## Small ribosomal subunit protein uS10 (rpsJ) in Staphylococcus aureus

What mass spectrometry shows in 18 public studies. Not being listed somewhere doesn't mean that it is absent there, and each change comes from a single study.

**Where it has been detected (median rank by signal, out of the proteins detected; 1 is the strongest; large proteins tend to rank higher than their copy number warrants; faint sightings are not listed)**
- cultured cells	rank 58 of 1200 (14 studies, middle half 23 to 220)

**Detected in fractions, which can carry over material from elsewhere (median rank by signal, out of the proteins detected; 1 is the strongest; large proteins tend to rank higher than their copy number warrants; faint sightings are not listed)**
- cultured cells, cell surface	rank 40 of 540 (2 studies, 22 to 57)
- cultured cells, culture medium	rank 100 of 950 (2 studies, 61 to 140)
- cultured cells, cytoplasm	rank 93 of 730 (1 study)

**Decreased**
- pooled human serum (2 h) vs RPMI 1640 medium (2 h) [Staphylococcus aureus strain BPH2819 cultured cells]: 2.4-fold (n=6)
- 16 h vs 3 h of growth [cells of Staphylococcus aureus USA300 LAC grown in TSB]: 1.8-fold (n=4)
- 6 h vs 3 h of growth [secreted proteins from Staphylococcus aureus USA300 LAC cultures grown in TSB]: 1.8-fold (n=4)
- cefazolin (16 µg/mL) vs untreated [Staphylococcus aureus USA300 JE2 cultures in BHI broth]: 1.9-fold (n=3)
- growth on bovine serum vs growth on BHI [Staphylococcus aureus JE2 (MRSA) cultures grown on agar]: 2.6-fold (n=5)
- growth in milk vs growth on BHI [Staphylococcus aureus JE2 (MRSA) cultures grown on agar]: 2-fold (n=5)